**28S ribosomal protein S36, mitochondrial (A0A2K5U5I8), Macaca fascicularis**

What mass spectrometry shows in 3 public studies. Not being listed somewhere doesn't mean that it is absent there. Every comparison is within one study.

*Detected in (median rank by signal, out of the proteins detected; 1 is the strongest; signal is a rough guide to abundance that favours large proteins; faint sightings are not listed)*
- sperm; #410 of 1500 (1 study)
- liver; #2700 of 4300 (1 study)

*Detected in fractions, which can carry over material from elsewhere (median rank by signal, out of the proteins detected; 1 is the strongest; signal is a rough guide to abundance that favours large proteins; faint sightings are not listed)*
- cerebral cortex, synaptosomes; #1000 of 7900 (1 study)